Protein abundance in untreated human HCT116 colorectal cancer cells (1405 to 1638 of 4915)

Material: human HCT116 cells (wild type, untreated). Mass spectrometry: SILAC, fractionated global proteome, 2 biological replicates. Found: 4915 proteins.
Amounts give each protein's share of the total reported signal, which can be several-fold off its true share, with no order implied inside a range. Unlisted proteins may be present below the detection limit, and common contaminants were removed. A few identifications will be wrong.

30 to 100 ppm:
Medium-chain specific acyl-CoA dehydrogenase, mitochondrial (ACADM); Adenosine kinase (ADK); Acylglycerol kinase, mitochondrial (AGK); Protein ELYS (AHCTF1); AH receptor-interacting protein (AIP); Annexin A4 (ANXA4); AP-2 complex subunit mu (AP2M1); Arfaptin-1 (ARFIP1); Rho GTPase-activating protein 12 (ARHGAP12); Argininosuccinate synthase (ASS1); Plasma membrane calcium-transporting ATPase 1 (ATP2B1); ATP synthase F(0) complex subunit g, mitochondrial (ATP5MG); BAR/IMD domain-containing adapter protein 2-like 1 (BAIAP2L1); Pre-mRNA-splicing factor SPF27 (BCAS2); BH3-interacting domain death agonist (BID); Splicing factor C9orf78 (C9orf78); Carbonic anhydrase 2 (CA2); Calcium-binding protein 39 (CAB39); Caldesmon (CALD1); F-actin-capping protein subunit alpha-2 (CAPZA2); Calcium-regulated heat-stable protein 1 (CARHSP1); Histone-arginine methyltransferase CARM1 (CARM1); Probable cysteine--tRNA ligase, mitochondrial (CARS2); Caveolae-associated protein 1 (CAVIN1); Chromobox protein homolog 1 (CBX1).
G2/mitotic-specific cyclin-B1 (CCNB1); CD81 antigen (CD81); Parafibromin (CDC73); CUB domain-containing protein 1 (CDCP1); Cyclin-dependent kinase 2 (CDK2); CUGBP Elav-like family member 1 (CELF1); Coiled-coil-helix-coiled-coil-helix domain-containing protein 2 (CHCHD2/CHCHD2P9); Chromatin target of PRMT1 protein (CHTOP); Anamorsin (CIAPIN1); CDGSH iron-sulfur domain-containing protein 2 (CISD2); Clathrin interactor 1 (CLINT1); ATP-dependent Clp protease proteolytic subunit, mitochondrial (CLPP); Putative lipid scramblase CLPTM1 (CLPTM1); ATP-dependent clpX-like chaperone, mitochondrial (CLPX); Clathrin light chain B (CLTB); Protein canopy homolog 2 (CNPY2); Procollagen galactosyltransferase 1 (COLGALT1); COP9 signalosome complex subunit 5 (COPS5); Coatomer subunit zeta-1 (COPZ1); Cytochrome c oxidase copper chaperone (COX17); Cleavage and polyadenylation specificity factor subunit 2 (CPSF2); Cleavage and polyadenylation specificity factor subunit 7 (CPSF7); Cellular retinoic acid-binding protein 2 (CRABP2); Casein kinase I isoform alpha (CSNK1A1); Cleavage stimulation factor subunit 3 (CSTF3).
Beta-catenin-like protein 1 (CTNNBL1); Cullin-4A (CUL4A); Probable ATP-dependent RNA helicase DDX20 (DDX20); Probable ATP-dependent RNA helicase DDX23 (DDX23); Probable ATP-dependent RNA helicase DDX52 (DDX52); Differentially expressed in FDCP 6 homolog (DEF6); Density-regulated protein (DENR); Delta(24)-sterol reductase (DHCR24); DnaJ homolog subfamily A member 3, mitochondrial (DNAJA3); Dihydropyrimidinase-related protein 3 (DPYSL3); 3-beta-hydroxysteroid-Delta(8),Delta(7)-isomerase (EBP); Interferon-induced, double-stranded RNA-activated protein kinase (EIF2AK2); Eukaryotic translation initiation factor 3 subunit J (EIF3J); ER membrane protein complex subunit 1 (EMC1); Protein enabled homolog (ENAH); Epoxide hydrolase 1 (EPHX1); Erlin-1 (ERLIN1); Endoplasmic reticulum resident protein 44 (ERP44); Extended synaptotagmin-2 (ESYT2); Exosome complex component RRP4 (EXOSC2); Exosome complex component RRP41 (EXOSC4); Protein FAM162A (FAM162A); FAST kinase domain-containing protein 2, mitochondrial (FASTKD2); Peptidyl-prolyl cis-trans isomerase FKBP2 (FKBP2); Peptidyl-prolyl cis-trans isomerase FKBP5 (FKBP5).
UDP-glucose 4-epimerase (GALE); Glutamine amidotransferase-like class 1 domain-containing protein 3, mitochondrial (GATD3); Glutamate--cysteine ligase catalytic subunit (GCLC); Glutamate--cysteine ligase regulatory subunit (GCLM); Guanine deaminase (GDA); PDZ domain-containing protein GIPC1 (GIPC1); Guanine nucleotide-binding protein-like 1 (GNL1); Nucleolar GTP-binding protein 2 (GNL2); G-patch domain and KOW motifs-containing protein (GPKOW); COP9 signalosome complex subunit 1 (GPS1); Gametocyte-specific factor 1 (GTSF1); Haloacid dehalogenase-like hydrolase domain-containing 5 (HDHD5); Lymphoid-specific helicase (HELLS); Heat shock factor-binding protein 1 (HSBP1); Very-long-chain 3-oxoacyl-CoA reductase (HSD17B12); 17S U2 SnRNP complex component HTATSF1 (HTATSF1); Isocitrate dehydrogenase [NADP], mitochondrial (IDH2); Interferon-induced transmembrane protein 3 (IFITM3); Immunoglobulin-binding protein 1 (IGBP1); Interleukin-18 (IL18); Inositol monophosphatase 1 (IMPA1); Importin-9 (IPO9); Integrin alpha-3 (ITGA3); Inositol 1,4,5-trisphosphate-gated calcium channel ITPR3 (ITPR3); Bifunctional arginine demethylase and lysyl-hydroxylase JMJD6 (JMJD6).
Kinesin-like protein KIF2C (KIF2C); La-related protein 4B (LARP4B); Alpha-2-macroglobulin receptor-associated protein (LRPAP1); U6 snRNA-associated Sm-like protein LSm4 (LSM4); Cation-dependent mannose-6-phosphate receptor (M6PR); Microtubule-actin cross-linking factor 1, isoforms 1/2/3/4/5 (MACF1); MARCKS-related protein (MARCKSL1); Malignant T-cell-amplified sequence 1 (MCTS1); Midasin (MDN1); RNA-binding protein MEX3D (MEX3D); Protein MIX23 (MIX23); Helicase MOV-10 (MOV10); M-phase phosphoprotein 6 (MPHOSPH6); Large ribosomal subunit protein mL45 (MRPL45); Small ribosomal subunit protein bS16m (MRPS16); Small ribosomal subunit protein mS27 (MRPS27); Small ribosomal subunit protein mS31 (MRPS31); Small ribosomal subunit protein uS7m (MRPS7); Cytochrome c oxidase subunit 2 (MT-CO2); Myosin-14 (MYH14); Myosin light chain 1/3, skeletal muscle isoform (MYL1/MYL3); Unconventional myosin-Ib (MYO1B); N-alpha-acetyltransferase 25, NatB auxiliary subunit (NAA25); NEDD8-activating enzyme E1 regulatory subunit (NAE1); Condensin complex subunit 3 (NCAPG).
BOS complex subunit NCLN (NCLN); NADH dehydrogenase [ubiquinone] iron-sulfur protein 2, mitochondrial (NDUFS2); Ubiquitin-like protein NEDD8 (NEDD8); Nuclear factor NF-kappa-B p100 subunit (NFKB2); Protein NipSnap homolog 1 (NIPSNAP1); Omega-amidase NIT2 (NIT2); NF-kappa-B-repressing factor (NKRF); NACHT, LRR and PYD domains-containing protein 2 (NLRP2); Nucleolar complex protein 2 homolog (NOC2L); Nucleolar protein 10 (NOL10); Nucleolar protein 11 (NOL11); NPC intracellular cholesterol transporter 2 (NPC2); Nuclear pore complex protein Nup107 (NUP107); Nucleoporin NUP188 (NUP188); Nucleoporin p54 (NUP54); Nuclear RNA export factor 1 (NXF1); Opioid growth factor receptor (OGFR); Oxysterol-binding protein 1 (OSBP); Oxysterol-binding protein-related protein 8 (OSBPL8); Deubiquitinase OTUD6B (OTUD6B); Polyadenylate-binding protein-interacting protein 1 (PAIP1); Polyadenylate-binding protein-interacting protein 2 (PAIP2); Poly(A) polymerase alpha (PAPOLA); Poly(A)-specific ribonuclease PARN (PARN); Protein mono-ADP-ribosyltransferase PARP4 (PARP4).
Protein PBDC1 (PBDC1); PEST proteolytic signal-containing nuclear protein (PCNP); Programmed cell death protein 6 (PDCD6); Phosducin-like protein 3 (PDCL3); Protein pelota homolog (PELO); Proline-, glutamic acid- and leucine-rich protein 1 (PELP1); Prefoldin subunit 1 (PFDN1); Membrane-associated progesterone receptor component 1 (PGRMC1); Presequence protease, mitochondrial (PITRM1); Mitochondrial-processing peptidase subunit beta (PMPCB); Polyribonucleotide nucleotidyltransferase 1, mitochondrial (PNPT1); Polymerase delta-interacting protein 2 (POLDIP2); DNA-directed RNA polymerase I subunit RPA1 (POLR1A); DNA-directed RNA polymerases I and III subunit RPAC2 (POLR1D); DNA-directed RNA polymerases I, II, and III subunit RPABC1 (POLR2E); DNA-directed RNA polymerase, mitochondrial (POLRMT); Inorganic pyrophosphatase 2, mitochondrial (PPA2); Peptidyl-prolyl cis-trans isomerase-like 1 (PPIL1); Protein phosphatase methylesterase 1 (PPME1); Protein phosphatase 3 catalytic subunit alpha (PPP3CA); Serine/threonine-protein phosphatase 4 catalytic subunit (PPP4C); Serine/threonine-protein phosphatase 6 regulatory subunit 3 (PPP6R3); PSME3-interacting protein (PSME3IP1); Proteasome assembly chaperone 1 (PSMG1); Pentatricopeptide repeat-containing protein 1, mitochondrial (PTCD1).
Prostaglandin E synthase 2 (PTGES2); Pumilio homolog 3 (PUM3); Pseudouridylate synthase 7 homolog (PUS7); Partner of Y14 and mago (PYM1); Dihydropteridine reductase (QDPR); Ras-related protein Rab-18 (RAB18); Replication factor C subunit 3 (RFC3); Regulator of G-protein signaling 10 (RGS10); Rho-related GTP-binding protein RhoG (RHOG); RNA ligase 1 (RLIG1); Ribosome production factor 2 homolog (RPF2); Small ribosomal subunit protein eS10 (RPS10/RPS10P5); Ribosomal RNA processing protein 1 homolog A (RRP1); U3 small nucleolar RNA-interacting protein 2 (RRP9); Sorting and assembly machinery component 50 homolog (SAMM50); Small COPII coat GTPase SAR1A (SAR1A); Sterol carrier protein 2 (SCP2); Stromal cell-derived factor 2-like protein 1 (SDF2L1); Succinate dehydrogenase [ubiquinone] iron-sulfur subunit, mitochondrial (SDHB); Protein transport protein Sec23A (SEC23A); Protein transport protein Sec31A (SEC31A); Protein transport protein Sec61 subunit alpha isoform 1 (SEC61A1); Protein transport protein Sec61 subunit beta (SEC61B); Leukocyte elastase inhibitor (SERPINB1); Splicing factor 3B subunit 5 (SF3B5).
Splicing factor 3B subunit 6 (SF3B6); SH3 domain-binding glutamic acid-rich-like protein 3 (SH3BGRL3); Tricarboxylate transport protein, mitochondrial (SLC25A1); Mitochondrial 2-oxoglutarate/malate carrier protein (SLC25A11); Acetyl-coenzyme A transporter 1 (SLC33A1); Sodium-coupled neutral amino acid symporter 2 (SLC38A2); SAFB-like transcription modulator (SLTM); Structural maintenance of chromosomes protein 4 (SMC4); Sorting nexin-1 (SNX1); Sepiapterin reductase (SPR); Serine/arginine-rich splicing factor 5 (SRSF5); Translocon-associated protein subunit alpha (SSR1); Signal transducing adapter molecule 1 (STAM); SURP and G-patch domain-containing protein 2 (SUGP2); Small ubiquitin-related modifier 1 (SUMO1); F-box-like/WD repeat-containing protein TBL1XR1 (TBL1XR1); Triokinase/FMN cyclase (TKFC); Transmembrane 9 superfamily member 2 (TM9SF2); Translation machinery-associated protein 7 (TMA7); Tumor protein D52 (TPD52); Cdc42-interacting protein 4 (TRIP10); tRNA (guanine(26)-N(2))-dimethyltransferase (TRMT1); Elongation factor Ts, mitochondrial (TSFM); Translin-associated protein X (TSNAX); Ubiquitin-conjugating enzyme E2 Z (UBE2Z).
U3 small nucleolar RNA-associated protein 6 homolog (UTP6); Vesicle-associated membrane protein 3 (VAMP3); Vacuolar protein sorting-associated protein 26A (VPS26A); WD repeat-containing protein 74 (WDR74); YLP motif-containing protein 1 (YLPM1); YTH domain-containing family protein 3 (YTHDF3); Zinc finger CCCH domain-containing protein 14 (ZC3H14); CAAX prenyl protease 1 homolog (ZMPSTE24); Zinc finger protein ZPR1 (ZPR1).